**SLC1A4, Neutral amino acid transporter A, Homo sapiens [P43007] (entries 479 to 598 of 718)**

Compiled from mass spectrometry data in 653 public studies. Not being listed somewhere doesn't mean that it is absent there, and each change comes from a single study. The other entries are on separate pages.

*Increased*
- EBV infection (28 days) vs uninfected — primary B cells isolated from human peripheral blood and cultured — 6.1-fold (n=3)
- c9+FTLD-TDP vs healthy control — brain tissue from human donors — 1.9-fold (n=10)
- triple-negative breast tumor vs matched adjacent non-tumor tissue — surgically resected breast tissue from patients with triple-negative breast cancer — 2.9-fold (n=9)
- alpha variant SARS-CoV-2 (3 days) vs not infected — human Calu-3 lung adenocarcinoma cells — 1.3-fold (n=3)
- alpha variant SARS-CoV-2 (7 days) vs not infected — human Calu-3 lung adenocarcinoma cells — 1.5-fold (n=3)
- iTreg vs Th0 polarization, both at 5 days — human CD4+ T cells isolated from blood and cultured in vitro — 1.5-fold (n=3)
- development group (neonates and infants) vs children and adults — brain microvessels isolated from post-mortem human cortex — 2.2-fold (n=10)
- 24 h after BCR stimulation vs before stimulation — primary chronic lymphocytic leukemia B cells from peripheral blood of patients, cultured ex vivo — quantified only in 24 h (n=6)
- 48 h after BCR stimulation vs before stimulation — primary chronic lymphocytic leukemia B cells from peripheral blood of patients, cultured ex vivo — quantified only in 48 h (n=6)
- 96 h after BCR stimulation vs before stimulation — primary chronic lymphocytic leukemia B cells from peripheral blood of patients, cultured ex vivo — quantified only in 96 h (n=6)
- cortical organoids (IDMA medium) vs undifferentiated iPSCs — 10-week cortical organoids differentiated from human induced pluripotent stem cells vs human induced pluripotent stem cells (UCLiOO017-A-1 line) — quantified only in IDMA organoid (n=3)
- cortical organoids (BrainPhys medium) vs undifferentiated iPSCs — 10-week cortical organoids differentiated from human induced pluripotent stem cells vs human induced pluripotent stem cells (UCLiOO017-A-1 line) — quantified only in BrainPhys organoid (n=3)
- covalent PIN1 inhibitor CL41 vs DMSO — cultured human cells — 1.5-fold (n=2)
- covalent PIN1 inhibitor CL71 vs DMSO — cultured human cells — 1.4-fold (n=2)
- 14 days of differentiation (PBS) vs undifferentiated — human neural stem cells differentiated in culture for 14 days vs human neural stem cells in culture — 2.4-fold (n=3)
- GC7 vs untreated — human DU145 prostate cancer cells — 2.4-fold (n=3)
- embryoid body differentiation vs undifferentiated stem cells — embryoid bodies differentiated from human H9 embryonic stem cells vs human H9 embryonic stem cells — 1.7-fold (n=3)
- embryoid body differentiation vs undifferentiated stem cells — embryoid bodies differentiated from human HS980 embryonic stem cells vs human HS980 embryonic stem cells — 1.3-fold (n=3)
- late basophilic stage vs proerythroblast/early basophilic stage — FACS-sorted erythroid cells from in vitro differentiation of human CD34+ hematopoietic stem and progenitor cells — 1.6-fold (n=4)
- polychromatophilic stage vs late basophilic stage — FACS-sorted erythroid cells from in vitro differentiation of human CD34+ hematopoietic stem and progenitor cells — 1.5-fold (n=4)
- 10 uM niclosamide vs DMSO — human foreskin fibroblasts (HFF) — 2.4-fold (n=3, technical repeats)
- 5 µM FRB44 vs untreated — patient-derived GNS166 glioma stem cells cultured as adherent neural stem cell cultures — 1.7-fold (n=4)
- YRDC knockdown vs control knockdown, both in high threonine medium — human GSC456 glioblastoma stem cells — 2.1-fold (n=4)
- auxin-induced UPF1 depletion (15 h) vs DMSO — human HCT116 cells with auxin-inducible degron-tagged UPF1 — 1.9-fold (n=5)
- auxin-induced UPF1 depletion (18 h) vs DMSO — human HCT116 cells with auxin-inducible degron-tagged UPF1 — 2.1-fold (n=5)
- auxin-induced UPF1 depletion (24 h) vs DMSO — human HCT116 cells with auxin-inducible degron-tagged UPF1 — 2.2-fold (n=4)
- E326K GCase overexpression vs empty vector — human Flp-In T-REx HEK293 cells inducibly expressing V5-FLAG-tagged GCase or empty vector — 1.4-fold (n=2)
- MFN2 knockout vs wild type — human HEK293 cells — 1.7-fold (n=5)
- ATP5F1B knockout vs wild type — human HEK293 cells — 1.9-fold (n=3)
- SDHA knockout vs control — human HEK293 cells — 1.7-fold (n=3)
- doxycycline-induced AFG3L2 E408Q vs uninduced (DMSO) — human HEK cells with inducible His-tagged AFG3L2 — 2-fold (n=5)
- doxycycline-induced SPG7 E409Q vs uninduced (DMSO) — human HEK cells with inducible His-tagged SPG7 — 2.1-fold (n=5)
- HBO1 overexpression vs empty vector — human HEK293T cells — quantified only in HBO1 overexpression (n=3)
- DMAC1 knockout vs wild type — human HEK293T cells — 2-fold (n=3)
- FOXRED1 knockout vs wild type — human HEK293T cells — 1.7-fold (n=3)
- NDUFA8 knockout vs wild type — human HEK293T cells — 2.3-fold (n=3)
- NDUFAF1 knockout vs wild type — human HEK293T cells — 1.6-fold (n=3); this study has 5 more such comparisons
- cysteine-free medium vs complete medium (24 h) — human HEK293T cells — 2.4-fold (n=4)
- LYSET knockout vs wild type — lysosomes purified from human HEK293T cells — 3.4-fold (n=3)
- MG132 (from 2 h after infection) vs no MG132, in vaccinia virus infection at 12 h — human HFFF-TERT fibroblasts — 1.6-fold (n=3)
- Torin2 (24 h) vs DMSO — human HMC3 microglial cells — 1.5-fold (n=3)
- PHD2 and GSTP1 double knockout vs control — human HT29 colorectal cancer cells — 2.2-fold (n=3)
- Zika virus infection vs mock, in empty-vector control cells — human Huh7.5 hepatoma cells transduced with lentivirus — 2-fold (n=4)
- dengue virus 2 infection vs mock, in empty-vector control cells — human Huh7.5 hepatoma cells transduced with lentivirus — 2.7-fold (n=5)
- serum starvation (0.01% FBS, 1 day) vs complete medium — proliferative early-passage human IMR90 lung fibroblasts — 3.8-fold (n=3)
- Ngn2-induced neurons (18 days) vs hiPSCs — human hiPSC-derived Ngn2-induced neurons vs human hiPSCs — 78-fold (n=2)
- day 1 vs day 0 of neuronal differentiation — H9 human embryonic stem cells differentiating into induced neurons by NGN2 induction — 2.5-fold (n=2)
- day 2 vs day 0 of neuronal differentiation — H9 human embryonic stem cells differentiating into induced neurons by NGN2 induction — 2.8-fold (n=2)
- day 4 vs day 0 of neuronal differentiation — H9 human embryonic stem cells differentiating into induced neurons by NGN2 induction — 2.8-fold (n=2)
- day 6 vs day 0 of neuronal differentiation — H9 human embryonic stem cells differentiating into induced neurons by NGN2 induction — 7.6-fold (n=2); this study has 3 more such comparisons
- day 7 of neuronal induction vs undifferentiated iPSCs — human iPSC-derived cells carrying doxycycline-inducible NGN2, cultured feeder-free — 29-fold (n=3)
- day 14 of neuronal induction vs undifferentiated iPSCs — human iPSC-derived cells carrying doxycycline-inducible NGN2, cultured feeder-free — 41-fold (n=3)
- pro-fibrotic conditions (no bFGF, higher seeding density) vs control (bFGF) — decellularized extracellular matrix deposited by iPSC-derived cardiac fibroblasts — 4.3-fold (n=3)
- day 60 vs day 5 of maturation, cTnC D65A mutant — human iPSC-derived cardiomyocytes — quantified only in D65A day 60 flat (n=3)
- iPSC-derived endothelial cells (day 21) vs undifferentiated iPSCs — human iPSC-derived endothelial cells vs human induced pluripotent stem cells — 65-fold (n=3)
- day 17 of differentiation vs day 0 — human induced pluripotent stem cells differentiated into keratinocytes in culture — 3.2-fold (n=5)
- IFNγ plus LPS vs IL-4 (48 h) — macrophages differentiated from human induced pluripotent stem cells — 2.7-fold (n=3)
- day 13 of differentiation vs day 0 iPSCs — human Ff-I01 iPSCs differentiated into hepatocyte-like cells in 2D culture — 3.4-fold (n=3)
- day 17 of differentiation vs day 0 iPSCs — human Ff-I01 iPSCs differentiated into hepatocyte-like cells in 2D culture — 35-fold (n=2)
- day 21 of differentiation vs day 0 iPSCs — human Ff-I01 iPSCs differentiated into hepatocyte-like cells in 2D culture — 11-fold (n=3)
- pitavastatin (24 h) vs DMSO, in BRAF-inhibitor resistant cells — human K029A melanoma cells — 1.8-fold (n=3)
- pitavastatin (24 h) vs DMSO, in LacZ-expressing cells — chronically BRAF-inhibitor adapted human K029A melanoma cells — 1.7-fold (n=3)
- ATP6V1E1 knockdown vs non-targeting control — lysosomes isolated by Lyso-IP from human K562 CRISPRi cells (total lysosomal extract) — 1.5-fold (n=3)
- differentiation day 2 (48 h) vs proliferating myoblasts (day -1) — immortalized human KM155C25 skeletal muscle satellite cells — 1.3-fold (n=3)
- differentiation day 3 (72 h) vs proliferating myoblasts (day -1) — immortalized human KM155C25 skeletal muscle satellite cells — 2.5-fold (n=3)
- differentiation day 4 (96 h) vs proliferating myoblasts (day -1) — immortalized human KM155C25 skeletal muscle satellite cells — 2.8-fold (n=3)
- hepatocellular carcinoma tumor vs adjacent non-tumor tissue — liver tissue from patients with hepatocellular carcinoma — 2.8-fold (n=124)
- lymphocyte-rich hepatocellular carcinoma vs adjacent normal tissue — formalin-fixed paraffin-embedded liver tissue from patients with hepatocellular carcinoma — 2-fold (n=13)
- day 15 of differentiation vs day 0, wild type — human LUHMES cells differentiated towards neurons in culture — 3.6-fold (n=3)
- lung tumor vs normal tumor-adjacent tissue — lung tissue of non-small cell lung cancer patients — 1.8-fold (n=25)
- squamous cell carcinoma vs adenocarcinoma — early-stage non-small cell lung cancer tumours — 2-fold (n=32)
- squamous cell carcinoma vs adenocarcinoma — primary non-small cell lung tumours from patients — 3.1-fold (n=24)
- ruxolitinib vs untreated, both in hypoxia (1% O2) — mitochondria isolated from human MCF-7 cells — 1.8-fold
- palbociclib (7 days) vs DMSO, in serum-containing medium — human MDA-MB-231 breast cancer cells — 1.3-fold (n=2)
- JPH203 vs untreated — human MIA PaCa-2 pancreatic cancer cells — 1.6-fold (n=3)
- M1 polarization (LPS + IFN-gamma) vs M2 polarization (IL-4 + IL-13) — in vitro polarized macrophages derived from blood monocytes of healthy donors — 5.2-fold (n=3)
- extracellular ORF8 (48 h) vs mock — human monocyte-derived M0 macrophages differentiated in culture with M-CSF — 1.5-fold (n=3)
- CAF-induced MDSC vs immature dendritic cells — monocyte-derived myeloid cells from healthy human blood donors — 4.2-fold (n=3)
- IGF1 supplementation vs none, day 8 of differentiation — primary human myotubes differentiated in culture from skeletal muscle myoblasts in serum-free medium — 1.5-fold (n=4)
- IGF1 supplementation vs none, day 9 of differentiation — primary human myotubes differentiated in culture from skeletal muscle myoblasts in serum-free medium — 1.5-fold (n=4)
- IGF1 supplementation vs none, day 10 of differentiation — primary human myotubes differentiated in culture from skeletal muscle myoblasts in serum-free medium — 1.5-fold (n=4)
- day 10 vs day 1 of differentiation, with IGF1 — primary human myotubes differentiated in culture from skeletal muscle myoblasts in serum-free medium — 2.5-fold (n=4)
- IFN-γ (48 h) vs no IFN-γ, both with negative control siRNA — human NCI-H1944 lung adenocarcinoma cells — 1.5-fold (n=3)
- IFN-γ (48 h) vs no IFN-γ, both with PTP4A1 siRNA — human NCI-H1944 lung adenocarcinoma cells — 1.5-fold (n=3)
- DOT1L inhibitor plus EZH2 inhibitor vs DMSO — human OCI-Ly8 diffuse large B cell lymphoma cells — 1.6-fold (n=4)
- wheldone (1 µM, 24 h) vs DMSO — human OVCAR3 ovarian cancer cells — 1.5-fold (n=3)
- RMC-7977 (168 h) vs DMSO — human PANC-1 pancreatic cancer cells — 1.7-fold (n=3)
- JWJ-01-306 (5 days) vs DMSO — human pancreatic ductal adenocarcinoma cells — 2-fold (n=3)
- sotorasib plus JWJ-01-306 vs sotorasib alone (5 days) — human pancreatic ductal adenocarcinoma cells — 1.6-fold (n=3)
- signet ring carcinoma cells vs non-cancerous epithelial cells — laser-microdissected cells from formalin-fixed prostate tissue of a patient with signet ring cell carcinoma — 2.1-fold (n=3)
- day 3 vs day 0 of neuronal induction, 2D culture — human ReNcell neural stem cells differentiated into neurons — 3.6-fold (n=2)
- day 8 vs day 0 of neuronal induction, 2D culture — human ReNcell neural stem cells differentiated into neurons — 6.1-fold (n=2)
- day 18 vs day 0 of neuronal induction, 2D culture — human ReNcell neural stem cells differentiated into neurons — 5.5-fold (n=2)
- day 3 vs day 0 of neuronal induction, 3D culture — human ReNcell neural stem cells differentiated into neurons — 4.7-fold (n=2); this study has 2 more such comparisons
- 48 h after enzymatic dissociation vs undissociated monolayer — human induced pluripotent stem cell-derived retinal pigment epithelium monolayers — 1.8-fold (n=3)
- CTCF degradation by IAA (24 h) vs untreated — human SEM B-cell acute lymphoblastic leukemia cells carrying an auxin-inducible degron on CTCF — 1.3-fold (n=3)
- 10 µM TBBPA vs DMSO (8 days) — in vitro differentiated human SGBS adipocytes — 2.5-fold (n=4)
- 10 µM TCBPA vs DMSO (8 days) — in vitro differentiated human SGBS adipocytes — 2-fold (n=4)
- differentiated vs undifferentiated, wild type — human SH-SY5Y neuroblastoma cells — 1.8-fold (n=3)
- FT671 vs DMSO, undifferentiated — human SH-SY5Y neuroblastoma cells — 2-fold (n=3)
- retinoic acid in 10% FBS for 6 days vs undifferentiated — human SH-SY5Y neuroblastoma cells — 1.7-fold (n=3)
- EZH2 inhibitor vs DMSO — human SU-DHL-6 diffuse large B cell lymphoma cells — 1.5-fold (n=4)
- metastatic vs primary tumour — fresh frozen synovial sarcoma tumours from patients — 2.6-fold (n=3)
- day 90 vs day 60 — intact dorsal forebrain-enriched telencephalic organoids grown from human H9 embryonic stem cells — 1.4-fold (n=3)
- CPSF6 knockdown vs non-silencing control, both at 37 °C — human U-2 OS osteosarcoma cells — 2.2-fold (n=4)
- CPSF6 knockdown vs non-silencing control, both at 32 °C — human U-2 OS osteosarcoma cells — 1.9-fold (n=4)
- CPSF6 knockdown vs non-silencing control, both at 39 °C — human U-2 OS osteosarcoma cells — 2.2-fold (n=4)
- Bardoxolone vs DMSO — human U2OS cells — 1.6-fold (n=4)
- 1 mM glyoxal (48 h) vs untreated — primary human umbilical vein endothelial cells (HUVEC) — 1.5-fold (n=4)
- 1 nM R1881 for 14 h vs DMSO — human VCaP prostate cancer cells after 2 days in hormone-deprived medium — 1.9-fold (n=3)
- 1 nM R1881 for 28 h vs DMSO — human VCaP prostate cancer cells after 2 days in hormone-deprived medium — 1.6-fold (n=3)
- 100 mM ethanol for 48 h vs untreated — human VL-17A cells (HepG2 derivative overexpressing alcohol dehydrogenase and CYP2E1) — 1.7-fold (n=5)

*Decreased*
- 6 Gy irradiation (48 h) vs untreated, in PBRM1 knockout cells — human 1BR3-hTERT immortalized fibroblasts — 1.8-fold (n=2)
- bleomycin (60 ug/mL, 72 h) vs DMSO control — human A549 lung adenocarcinoma cells — 1.7-fold (n=5)
- doxycycline-induced EWSR1-FLI1 knockdown vs untreated — human A673 Ewing sarcoma cells with doxycycline-inducible EWSR1-FLI1 shRNA — 2.7-fold (n=3)
- SARS-CoV infection vs mock, both vehicle-treated — primary normal human bronchial epithelial cells (NHBE) grown in culture — 1.7-fold (n=6)
- SARS-CoV-2 infection vs mock, both vehicle-treated — primary normal human bronchial epithelial cells (NHBE) grown in culture — 2-fold (n=6)
- KIF3A knockdown vs control siRNA — human BT-12 atypical teratoid/rhabdoid tumor cells — 1.6-fold (n=4)
- hESC-macrophage engraftment vs no macrophages, day 3 — engineered cardiac microtissues from human embryonic stem cell-derived cardiomyocytes and fibroblasts — 1.6-fold (n=7)
- doxycycline-induced EWSR1-FLI1 knockdown vs untreated — human CHLA-10 Ewing sarcoma cells with doxycycline-inducible EWSR1-FLI1 shRNA — 2.3-fold (n=3)